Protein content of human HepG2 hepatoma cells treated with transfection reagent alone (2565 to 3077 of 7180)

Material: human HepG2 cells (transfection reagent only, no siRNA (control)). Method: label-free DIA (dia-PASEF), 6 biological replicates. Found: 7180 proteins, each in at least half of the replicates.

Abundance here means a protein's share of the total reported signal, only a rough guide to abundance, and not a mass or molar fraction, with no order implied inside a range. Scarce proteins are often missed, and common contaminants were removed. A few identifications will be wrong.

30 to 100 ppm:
Acetoacetyl-CoA synthetase (AACS); Multidrug resistance-associated protein 1 (ABCC1); ATP-binding cassette sub-family D member 1 (ABCD1); Phosphatidylserine lipase ABHD16A (ABHD16A); Acyl-coenzyme A thioesterase 8 (ACOT8); Peroxisomal acyl-coenzyme A oxidase 2 (ACOX2); Beta-centractin (ACTR1B); Adhesion G-protein coupled receptor G6 (ADGRG6); ADP-ribosylhydrolase ARH3 (ADPRS); 1-acyl-sn-glycerol-3-phosphate acyltransferase epsilon (AGPAT5); Anterior gradient protein 2 homolog (AGR2); Adenylate kinase isoenzyme 6 (AK6); A-kinase anchor protein 8-like (AKAP8L); CD166 antigen (ALCAM); Cytosolic 10-formyltetrahydrofolate dehydrogenase (ALDH1L1); Dolichyl-phosphate beta-glucosyltransferase (ALG5); Activating molecule in BECN1-regulated autophagy protein 1 (AMBRA1); E3 ubiquitin-protein ligase AMFR (AMFR); Anaphase-promoting complex subunit 7 (ANAPC7); tRNA endonuclease ANKZF1 (ANKZF1); Anoctamin-6 (ANO6); Acidic leucine-rich nuclear phosphoprotein 32 family member E (ANP32E); MICOS complex subunit MIC27 (APOOL); Arf-GAP with Rho-GAP domain, ANK repeat and PH domain-containing protein 1 (ARAP1); Rho guanine nucleotide exchange factor 1 (ARHGEF1); Rho guanine nucleotide exchange factor 7 (ARHGEF7); ADP-ribosylation factor-like protein 6-interacting protein 4 (ARL6IP4); Actin-related protein 2/3 complex subunit 5-like protein (ARPC5L); Beta-arrestin-1 (ARRB1); Activating signal cointegrator 1 complex subunit 3 (ASCC3).
Outer mitochondrial transmembrane helix translocase (ATAD1); Endoplasmic reticulum transmembrane helix translocase (ATP13A1); Plasma membrane calcium-transporting ATPase 4 (ATP2B4); ATP synthase F(0) complex subunit j, mitochondrial (ATP5MJ); V-type proton ATPase subunit C 1 (ATP6V1C1); V-type proton ATPase subunit D (ATP6V1D); BRISC and BRCA1-A complex member 2 (BABAM2); 2-oxoisovalerate dehydrogenase subunit alpha, mitochondrial (BCKDHA); Branched-chain alpha-ketoacid dehydrogenase kinase (BCKDK); Mitochondrial chaperone BCS1 (BCS1L); Serine hydrolase BPHL (BPHL); Bone marrow stromal antigen 2 (BST2); eIF5-mimic protein 1 (BZW2); UPF0696 protein C11orf68 (C11orf68); Ashwin (C2orf49); Uncharacterized protein C2orf72 (C2orf72); Splicing factor C9orf78 (C9orf78); Calcium/calmodulin-dependent protein kinase type II subunit gamma (CAMK2G); Cysteine--tRNA ligase, cytoplasmic (CARS1); Peripheral plasma membrane protein CASK (CASK); Caspase-8 (CASP8); 3-oxoacyl-[acyl-carrier-protein] reductase (CBR4); Coiled-coil domain-containing protein 134 (CCDC134); G2/mitotic-specific cyclin-B2 (CCNB2); Cyclin-K (CCNK); Copper chaperone for superoxide dismutase (CCS); CD320 antigen (CD320); Translation initiation factor eIF2 assembly protein (CDC123); Ubiquitin-conjugating enzyme E2 R1 (CDC34); Pre-mRNA-processing factor 17 (CDC40).
Serine/threonine-protein kinase MRCK beta (CDC42BPB); Cdc42 effector protein 1 (CDC42EP1); Borealin (CDCA8); CDP-diacylglycerol--inositol 3-phosphatidyltransferase (CDIPT); Cyclin-dependent kinase 9 (CDK9); Threonylcarbamoyladenosine tRNA methylthiotransferase (CDKAL1); CDKN2A-interacting protein (CDKN2AIP); Centrosomal protein of 290 kDa (CEP290); Centrosomal protein 43 (CEP43); Ceramide synthase 6 (CERS6); Chromosome alignment-maintaining phosphoprotein 1 (CHAMP1); MICOS complex subunit MIC25 (CHCHD6); Chromodomain-helicase-DNA-binding protein 1-like (CHD1L); Probable cytosolic iron-sulfur protein assembly protein CIAO1 (CIAO1); CDGSH iron-sulfur domain-containing protein 2 (CISD2); H(+)/Cl(-) exchange transporter 7 (CLCN7); Clusterin (CLU); CCR4-NOT transcription complex subunit 2 (CNOT2); CCR4-NOT transcription complex subunit 3 (CNOT3); Cytochrome c oxidase assembly factor 4 homolog, mitochondrial (COA4); Cytochrome c oxidase assembly factor 7 (COA7); Cordon-bleu protein-like 1 (COBLL1); Conserved oligomeric Golgi complex subunit 5 (COG5); Coilin (COIL); Coatomer subunit gamma-2 (COPG2); COP9 signalosome complex subunit 5 (COPS5); Atypical kinase COQ8A, mitochondrial (COQ8A); Cytochrome c oxidase subunit 7C, mitochondrial (COX7C); Carbamoyl-phosphate synthase [ammonia], mitochondrial (CPS1); Cleavage and polyadenylation specificity factor subunit 3 (CPSF3).
Cleavage and polyadenylation specificity factor subunit 4 (CPSF4); Carnitine O-palmitoyltransferase 2, mitochondrial (CPT2); Cyclic AMP-responsive element-binding protein 1 (CREB1); Adapter molecule crk (CRK); Lambda-crystallin homolog (CRYL1); Pre-mRNA-splicing factor CWC22 homolog (CWC22); Cytochrome b-245 light chain (CYBA); Cytochrome b-245 chaperone 1 (CYBC1); Cytochrome P450 20A1 (CYP20A1); CXXC motif containing zinc binding protein (CZIB); Lipoamide acyltransferase component of branched-chain alpha-keto acid dehydrogenase complex, mitochondrial (DBT); DDB1- and CUL4-associated factor 11 (DCAF11); Discoidin, CUB and LCCL domain-containing protein 1 (DCBLD1); Dynactin subunit 4 (DCTN4); Dynactin subunit 5 (DCTN5); Probable ATP-dependent RNA helicase DDX41 (DDX41); DNA fragmentation factor subunit alpha (DFFA); Dihydroorotate dehydrogenase (quinone), mitochondrial (DHODH); ATP-dependent RNA helicase DHX33 (DHX33); ATP-dependent DNA/RNA helicase DHX36 (DHX36); Probable ATP-dependent RNA helicase DHX37 (DHX37); Death-inducer obliterator 1 (DIDO1); Dimethyladenosine transferase (DIMT1); Disks large-associated protein 4 (DLGAP4); Protein delta homolog 1 (DLK1); Dematin (DMTN); DnaJ homolog subfamily B member 12 (DNAJB12); DnaJ homolog subfamily B member 6 (DNAJB6); DnaJ homolog subfamily C member 5 (DNAJC5); DNA (cytosine-5)-methyltransferase 3A (DNMT3A).
Dipeptidase 1 (DPEP1); Zinc finger protein ubi-d4 (DPF2); Developmentally-regulated GTP-binding protein 2 (DRG2); Dual specificity protein phosphatase 3 (DUSP3); Enhancer of mRNA-decapping protein 3 (EDC3); Selenocysteine-specific elongation factor (EEFSEC); EH domain-binding protein 1 (EHBP1); Translation initiation factor eIF2B subunit beta (EIF2B2); Translation initiation factor eIF2B subunit gamma (EIF2B3); Eukaryotic translation initiation factor 3 subunit M (EIF3M); Eukaryotic initiation factor 4A-II (EIF4A2); EARP and GARP complex-interacting protein 1 (EIPR1); Zinc phosphodiesterase ELAC protein 2 (ELAC2); ETS-related transcription factor Elf-1 (ELF1); Elongator complex protein 2 (ELP2); Elongator complex protein 3 (ELP3); Protein enabled homolog (ENAH); Enolase-phosphatase E1 (ENOPH1); Ephrin type-B receptor 4 (EPHB4); Epidermal growth factor receptor substrate 15-like 1 (EPS15L1); Endoplasmic reticulum aminopeptidase 1 (ERAP1); ELKS/Rab6-interacting/CAST family member 1 (ERC1); Espin (ESPN); Extended synaptotagmin-2 (ESYT2); Protein eva-1 homolog A (EVA1A); Exocyst complex component 7 (EXOC7); Constitutive coactivator of PPAR-gamma-like protein 1 (FAM120A); Protein FAM3C (FAM3C); Protein FAM50A (FAM50A); FAST kinase domain-containing protein 2, mitochondrial (FASTKD2).
Protocadherin Fat 1 (FAT1); F-box only protein 22 (FBXO22); Ferrochelatase, mitochondrial (FECH); Protein flightless-1 homolog (FLII); Formin-like protein 2 (FMNL2); Formin-binding protein 4 (FNBP4); Fibronectin type-III domain-containing protein 3A (FNDC3A); Protein FRG1 (FRG1); Formimidoyltransferase-cyclodeaminase (FTCD); Alpha-ketoglutarate-dependent dioxygenase FTO (FTO); Tissue alpha-L-fucosidase (FUCA1); Plasma alpha-L-fucosidase (FUCA2); Polypeptide N-acetylgalactosaminyltransferase 1 (GALNT1); Growth arrest-specific protein 2 (GAS2); Transcriptional repressor p66-beta (GATAD2B); 1,4-alpha-glucan-branching enzyme (GBE1); Golgi-specific brefeldin A-resistance guanine nucleotide exchange factor 1 (GBF1); GDP-L-fucose synthase (GFUS); GH3 domain-containing protein (GHDC); Guanine nucleotide-binding protein-like 1 (GNL1); Golgin subfamily A member 5 (GOLGA5); Golgin subfamily B member 1 (GOLGB1); Golgi SNAP receptor complex member 1 (GOSR1); GPI-anchor transamidase component GPAA1 (GPAA1); G patch domain-containing protein 4 (GPATCH4); Protein GPR107 (GPR107); COP9 signalosome complex subunit 1 (GPS1); GTP-binding protein 1 (GTPBP1); Histone H2A type 1-B/E (H2AC4); Very-long-chain (3R)-3-hydroxyacyl-CoA dehydratase 2 (HACD2).
HCLS1-associated protein X-1 (HAX1); HEAT repeat-containing protein 5B (HEATR5B); E3 ubiquitin-protein ligase HECTD1 (HECTD1); Lymphoid-specific helicase (HELLS); Hydroxymethylglutaryl-CoA lyase, mitochondrial (HMGCL); Homer protein homolog 1 (HOMER1); Heat shock 70 kDa protein 13 (HSPA13); Heat shock 70 kDa protein 14 (HSPA14); E3 ubiquitin-protein ligase HUWE1 (HUWE1); Huntingtin-interacting protein K (HYPK); Protein-S-isoprenylcysteine O-methyltransferase (ICMT); Scaffold protein ILK (ILK); Integrator complex subunit 3 (INTS3); Isochorismatase domain-containing protein 2 (ISOC2); Integrin alpha-1 (ITGA1); Integrin alpha-6 (ITGA6); Integrin alpha-V (ITGAV); Integral membrane protein 2B (ITM2B); KAT8 regulatory NSL complex subunit 3 (KANSL3); Alpha-ketoglutarate dehydrogenase component 4 (KGD4); Sickle tail protein homolog (KIAA1217); Kinesin-like protein KIF11 (KIF11); Kinesin-like protein KIF3B (KIF3B); Chromosome-associated kinesin KIF4A (KIF4A); KIF-binding protein (KIFBP); Kinesin light chain 4 (KLC4); Keratin, type II cytoskeletal 7 (KRT7); Serine beta-lactamase-like protein LACTB, mitochondrial (LACTB); Endoribonuclease LACTB2 (LACTB2); Laminin subunit beta-2 (LAMB2).
Ragulator complex protein LAMTOR3 (LAMTOR3); La-related protein 4B (LARP4B); La-related protein 7 (LARP7); Lipid droplet-associated hydrolase (LDAH); DNA ligase 3 (LIG3); LIM domain kinase 2 (LIMK2); LIM and senescent cell antigen-like-containing domain protein 1 (LIMS1); Protein lin-28 homolog B (LIN28B); Lysophospholipid acyltransferase 5 (LPCAT3); Protein LTV1 homolog (LTV1); Putative RNA-binding protein Luc7-like 1 (LUC7L); Microtubule-actin cross-linking factor 1, isoforms 1/2/3/4/5 (MACF1); Mitotic spindle assembly checkpoint protein MAD1 (MAD1L1); Dual specificity mitogen-activated protein kinase kinase 1 (MAP2K1); Dual specificity mitogen-activated protein kinase kinase 3 (MAP2K3); Membrane-bound acylglycerophosphatidylinositol O-acyltransferase MBOAT7 (MBOAT7); Malonyl-CoA-acyl carrier protein transacylase, mitochondrial (MCAT); Methylcrotonoyl-CoA carboxylase subunit alpha, mitochondrial (MCCC1); Mediator of RNA polymerase II transcription subunit 4 (MED4); Methionine aminopeptidase 1 (METAP1); N(6)-adenosine-methyltransferase catalytic subunit METTL3 (METTL3); Alpha-1,6-mannosyl-glycoprotein 2-beta-N-acetylglucosaminyltransferase (MGAT2); Microsomal glutathione S-transferase 2 (MGST2); MHC class I polypeptide-related sequence A (MICA); Calcium uptake protein 1, mitochondrial (MICU1); Mitochondrial intermediate peptidase (MIPEP); MOB kinase activator 1B (MOB1B); ATPase MORC2 (MORC2); MORC family CW-type zinc finger protein 3 (MORC3); Mortality factor 4-like protein 1 (MORF4L1).
Mortality factor 4-like protein 2 (MORF4L2); Mitochondrial pyruvate carrier 2 (MPC2); Myelin protein zero-like protein 1 (MPZL1); Double-strand break repair protein MRE11 (MRE11); rRNA methyltransferase 1, mitochondrial (MRM1); Large ribosomal subunit protein uL18m (MRPL18); Large ribosomal subunit protein mL49 (MRPL49); Small ribosomal subunit protein uS14m (MRPS14); Small ribosomal subunit protein uS17m (MRPS17); Small ribosomal subunit protein uS3m (MRPS24); Small ribosomal subunit protein mS33 (MRPS33); Small ribosomal subunit protein bS6m (MRPS6); RNA-binding protein Musashi homolog 2 (MSI2); NADH-ubiquinone oxidoreductase chain 1 (MT-ND1); Metastasis-associated protein MTA3 (MTA3); Poly(A) RNA polymerase, mitochondrial (MTPAP); Mevalonate kinase (MVK); Myelin expression factor 2 (MYEF2); Myosin light chain 6B (MYL6B); Nucleus accumbens-associated protein 1 (NACC1); Alpha-N-acetylgalactosaminidase (NAGA); N-acetyl-D-glucosamine kinase (NAGK); N-acylneuraminate-9-phosphatase (NANP); Nuclear cap-binding protein subunit 3 (NCBP3); NADH dehydrogenase [ubiquinone] 1 alpha subcomplex subunit 5 (NDUFA5); NADH dehydrogenase [ubiquinone] 1 alpha subcomplex assembly factor 3 (NDUFAF3); NADH dehydrogenase [ubiquinone] 1 alpha subcomplex assembly factor 4 (NDUFAF4); NADH dehydrogenase [ubiquinone] 1 beta subcomplex subunit 1 (NDUFB1); NADH dehydrogenase [ubiquinone] 1 beta subcomplex subunit 5, mitochondrial (NDUFB5); NADH dehydrogenase [ubiquinone] 1 beta subcomplex subunit 7 (NDUFB7).
Nuclear factor NF-kappa-B p105 subunit (NFKB1); Omega-amidase NIT2 (NIT2); Notchless protein homolog 1 (NLE1); 60S ribosomal export protein NMD3 (NMD3); Nucleolar protein 6 (NOL6); Nucleolar MIF4G domain-containing protein 1 (NOM1); NPC intracellular cholesterol transporter 1 (NPC1); Ribosyldihydronicotinamide dehydrogenase [quinone] (NQO2); Nardilysin (NRDC); 5-cytosine rRNA methyltransferase NSUN4 (NSUN4); Cytosolic purine 5'-nucleotidase (NT5C2); 5'-nucleotidase domain-containing protein 1 (NT5DC1); 5'-nucleotidase (NT5E); Cancer-related nucleoside-triphosphatase (NTPCR); Cytosolic Fe-S cluster assembly factor NUBP1 (NUBP1); Nuclear pore complex protein Nup85 (NUP85); Protein odr-4 homolog (ODR4); Oxysterol-binding protein-related protein 8 (OSBPL8); Proteasomal ATPase-associated factor 1 (PAAF1); Serine/threonine-protein kinase PAK 4 (PAK4); Palmdelphin (PALMD); Protein PALS2 (PALS2); PRKC apoptosis WT1 regulator protein (PAWR); Lymphokine-activated killer T-cell-originated protein kinase (PBK); Protein polybromo-1 (PBRM1); Pre-B-cell leukemia transcription factor-interacting protein 1 (PBXIP1); Pericentriolar material 1 protein (PCM1); Phosphatidylcholine transfer protein (PCTP); Programmed cell death protein 6 (PDCD6); Sister chromatid cohesion protein PDS5 homolog B (PDS5B).
Peflin (PEF1); Peroxisomal membrane protein PEX14 (PEX14); Peroxisomal biogenesis factor 3 (PEX3); Prefoldin subunit 4 (PFDN4); Prefoldin subunit 6 (PFDN6); PHD finger protein 10 (PHF10); PHD finger protein 23 (PHF23); PHD finger protein 3 (PHF3); Phosphatidylinositol-binding clathrin assembly protein (PICALM); GPI-anchor transamidase component PIGS (PIGS); GPI-anchor transamidase component PIGT (PIGT); Phosphatidylinositol 5-phosphate 4-kinase type-2 beta (PIP4K2B); Serine/threonine-protein kinase N2 (PKN2); Phospholipase A-2-activating protein (PLAA); Serine/threonine-protein kinase PLK1 (PLK1); Polyamine-modulated factor 1 (PMF1); DNA-directed RNA polymerase I subunit RPA1 (POLR1A); DNA-directed RNA polymerase I subunit RPA2 (POLR1B); DNA-directed RNA polymerases I, II, and III subunit RPABC2 (POLR2F); DNA-directed RNA polymerase II subunit RPB7 (POLR2G); DNA-directed RNA polymerases I, II, and III subunit RPABC4 (POLR2K); DNA-directed RNA polymerase III subunit RPC1 (POLR3A); Nuclear envelope pore membrane protein POM 121 (POM121); Ribonucleases P/MRP protein subunit POP1 (POP1); RING-type E3 ubiquitin-protein ligase PPIL2 (PPIL2); Peptidyl-prolyl cis-trans isomerase-like 3 (PPIL3); Peptidyl-prolyl cis-trans isomerase-like 4 (PPIL4); Protein phosphatase 1B (PPM1B); Protein phosphatase 1H (PPM1H); Serine/threonine-protein phosphatase 2A 55 kDa regulatory subunit B alpha isoform (PPP2R2A).
Serine/threonine-protein phosphatase 4 regulatory subunit 2 (PPP4R2); Serine/threonine-protein phosphatase 5 (PPP5C); Prospero homeobox protein 1 (PROX1); Phosphoribosyl pyrophosphate synthase-associated protein 2 (PRPSAP2); Proteasome subunit beta type-8 (PSMB8); 26S proteasome non-ATPase regulatory subunit 5 (PSMD5); PSME3-interacting protein (PSME3IP1); Serine/threonine-protein phosphatase 2A activator (PTPA); Tyrosine-protein phosphatase non-receptor type 11 (PTPN11); Receptor-type tyrosine-protein phosphatase F (PTPRF); Pseudouridine-5'-phosphatase (PUDP); Queuosine 5'-phosphate N-glycosylase/hydrolase (QNG1); Glutaminyl-peptide cyclotransferase-like protein (QPCTL); Rab11 family-interacting protein 1 (RAB11FIP1); Ras-related protein Rab-13 (RAB13); Rab3 GTPase-activating protein non-catalytic subunit (RAB3GAP2); Ras-related protein Rab-9A (RAB9A); Geranylgeranyl transferase type-2 subunit beta (RABGGTB); UV excision repair protein RAD23 homolog A (RAD23A); Ras-related protein Rap-2c (RAP2C); Ras association domain-containing protein 7 (RASSF7); Retinoblastoma-associated protein (RB1); E3 ubiquitin-protein ligase RBBP6 (RBBP6); RNA-binding protein 15 (RBM15); Probable RNA-binding protein 19 (RBM19); RNA-binding protein 26 (RBM26); RNA-binding protein 27 (RBM27); RNA-binding protein 7 (RBM7); RNA 3'-terminal phosphate cyclase-like protein (RCL1); Reticulocalbin-1 (RCN1).
Transcription factor p65 (RELA); Reelin (RELN); All-trans-retinol 13,14-reductase (RETSAT); Replication factor C subunit 3 (RFC3); Man(5)GlcNAc(2)-PP-dolichol translocation protein RFT1 (RFT1); Regucalcin (RGN); GTP-binding protein Rheb (RHEB); Rho-related GTP-binding protein RhoG (RHOG); Rapamycin-insensitive companion of mTOR (RICTOR); 2-iminobutanoate/2-iminopropanoate deaminase (RIDA); Ribosomal oxygenase 1 (RIOX1); E3 ubiquitin-protein ligase BRE1A (RNF20); E3 ubiquitin-protein ligase BRE1B (RNF40); Replication protein A 14 kDa subunit (RPA3); Ribosome production factor 1 (RPF1); Ribosomal protein uL3-like (RPL3L); Ribonuclease P protein subunit p14 (RPP14); Regulation of nuclear pre-mRNA domain-containing protein 1A (RPRD1A); Ribosomal RNA processing protein 36 homolog (RRP36); Ribosomal RNA-processing protein 7 homolog A (RRP7A); Ribosomal RNA-processing protein 8 (RRP8); RNA transcription, translation and transport factor protein (RTRAF); Protein S100-A13 (S100A13); Lathosterol oxidase (SC5D); Protein SCAF11 (SCAF11); SR-related and CTD-associated factor 4 (SCAF4); SR-related and CTD-associated factor 8 (SCAF8); SCY1-like protein 2 (SCYL2); Stromal cell-derived factor 2-like protein 1 (SDF2L1); Epimerase family protein SDR39U1 (SDR39U1).
Nucleoporin SEH1 (SEH1L); Methanethiol oxidase (SELENBP1); Semaphorin-3B (SEMA3B); Septin-8 (SEPTIN8); Plasma serine protease inhibitor (SERPINA5); 14-3-3 protein sigma (SFN); N-sulphoglucosamine sulphohydrolase (SGSH); SH3 domain-binding protein 4 (SH3BP4); Sigma non-opioid intracellular receptor 1 (SIGMAR1); NAD-dependent protein deacylase sirtuin-5, mitochondrial (SIRT5); Neutral amino acid transporter A (SLC1A4); Solute carrier family 25 member 33 (SLC25A33); Sodium-coupled neutral amino acid symporter 2 (SLC38A2); Kanadaptin (SLC4A1AP); Sodium- and chloride-dependent neutral and basic amino acid transporter B(0+) (SLC6A14); High affinity cationic amino acid transporter 1 (SLC7A1); Stromal membrane-associated protein 1 (SMAP1); SWI/SNF-related matrix-associated actin-dependent regulator of chromatin subfamily B member 1 (SMARCB1); Cytospin-A (SPECC1L); Spindlin-1 (SPIN1); Osteopontin (SPP1); Protein sprouty homolog 4 (SPRY4); SPRY domain-containing protein 7 (SPRYD7); S1 RNA-binding domain-containing protein 1 (SRBD1); Sulfiredoxin-1 (SRXN1); RNA polymerase II subunit A C-terminal domain phosphatase SSU72 (SSU72); Cohesin subunit SA-2 (STAG2); Starch-binding domain-containing protein 1 (STBD1); Stromal interaction molecule 1 (STIM1); E3 ubiquitin-protein ligase CHIP (STUB1).
Syntaxin-4 (STX4); Syntaxin-5 (STX5); Syntaxin-binding protein 2 (STXBP2); Syntaxin-binding protein 3 (STXBP3); Syntaxin-binding protein 6 (STXBP6); SURP and G-patch domain-containing protein 1 (SUGP1); Transcription elongation factor SPT4 (SUPT4H1); ATP-dependent RNA helicase SUPV3L1, mitochondrial (SUPV3L1); Synapse-associated protein 1 (SYAP1); Symplekin (SYMPK); Synaptojanin-2-binding protein (SYNJ2BP); Transgelin (TAGLN); Antigen peptide transporter 2 (TAP2); Tax1-binding protein 3 (TAX1BP3); Tubulin-specific chaperone E (TBCE); Transcriptional enhancer factor TEF-3 (TEAD4); Telomeric repeat-binding factor 2-interacting protein 1 (TERF2IP); Testis-expressed protein 10 (TEX10); Dimethyladenosine transferase 2, mitochondrial (TFB2M); Probable tRNA(His) guanylyltransferase (THG1L); THO complex subunit 1 (THOC1); THO complex subunit 6 (THOC6); Mitochondrial import inner membrane translocase subunit Tim10 (TIMM10); Mitochondrial import inner membrane translocase subunit Tim17-B (TIMM17B); Mitochondrial import inner membrane translocase subunit Tim22 (TIMM22); Voltage-gated monoatomic cation channel TMEM109 (TMEM109); Transmembrane protein 11, mitochondrial (TMEM11); Transmembrane protein 160 (TMEM160); Transmembrane protein 256 (TMEM256); Thiol S-methyltransferase TMT1A (TMT1A).
Thioredoxin-related transmembrane protein 4 (TMX4); Torsin-1A-interacting protein 2 (TOR1AIP2); TOX high mobility group box family member 4 (TOX4); Tropomyosin alpha-1 chain (TPM1); Targeting protein for Xklp2 (TPX2); Translocating chain-associated membrane protein 1 (TRAM1); E3 ubiquitin-protein ligase TRIM47 (TRIM47); E3 ubiquitin-protein ligase TRIM71 (TRIM71); Cdc42-interacting protein 4 (TRIP10); E3 ubiquitin-protein ligase TRIP12 (TRIP12); tRNA (adenine(58)-N(1))-methyltransferase non-catalytic subunit TRM6 (TRMT6); tRNA-splicing endonuclease subunit Sen34 (TSEN34); Tumor susceptibility gene 101 protein (TSG101); Translin (TSN); U5 small nuclear ribonucleoprotein TSSC4 (TSSC4); Tetratricopeptide repeat protein 27 (TTC27); Tetratricopeptide repeat protein 38 (TTC38); Tetratricopeptide repeat protein 5 (TTC5); Tubulin--tyrosine ligase-like protein 12 (TTLL12); Tubulin gamma-1 chain (TUBG1); NEDD8-activating enzyme E1 catalytic subunit (UBA3); Ubiquitin-like domain-containing CTD phosphatase 1 (UBLCP1); Ubiquilin-4 (UBQLN4); E3 ubiquitin-protein ligase UBR4 (UBR4); E3 ubiquitin-protein ligase UBR5 (UBR5); Ubiquitin domain-containing protein 1 (UBTD1); UBX domain-containing protein 1 (UBXN1); E3 ubiquitin-protein ligase UHRF2 (UHRF2); Cytochrome b-c1 complex subunit 8 (UQCRQ); Ubiquitin carboxyl-terminal hydrolase 36 (USP36).
U3 small nucleolar RNA-associated protein 6 homolog (UTP6); UDP-glucuronic acid decarboxylase 1 (UXS1); Vasorin (VASN); Guanine nucleotide exchange factor VAV2 (VAV2); Vitamin K epoxide reductase complex subunit 1 (VKORC1); Vacuolar protein-sorting-associated protein 25 (VPS25); WASH complex subunit 4 (WASHC4); WW domain-binding protein 2 (WBP2); WD repeat and FYVE domain-containing protein 1 (WDFY1); WD repeat-containing protein 11 (WDR11); WD repeat-containing protein 3 (WDR3); WD repeat-containing protein 36 (WDR36); WD repeat-containing protein 55 (WDR55); WAS/WASL-interacting protein family member 2 (WIPF2); NEDD4-like E3 ubiquitin-protein ligase WWP2 (WWP2); Xaa-Pro aminopeptidase 3 (XPNPEP3); Exportin-7 (XPO7); Exportin-T (XPOT); Protein YIF1A (YIF1A); Transcriptional repressor protein YY1 (YY1); Zinc finger CCCH domain-containing protein 11A (ZC3H11A); Zinc finger C3HC-type protein 1 (ZC3HC1); Zinc finger CCHC domain-containing protein 8 (ZCCHC8); Zinc finger matrin-type protein 2 (ZMAT2); Zinc finger MYM-type protein 3 (ZMYM3); MYND-type zinc finger-containing chromatin reader ZMYND8 (ZMYND8); Zinc finger protein 24 (ZNF24); Zinc finger protein 346 (ZNF346); Zinc finger protein 512 (ZNF512); Zinc finger protein 638 (ZNF638).
Zinc finger protein 787 (ZNF787); Protein ZNRD2 (ZNRD2); Zinc finger protein ZPR1 (ZPR1).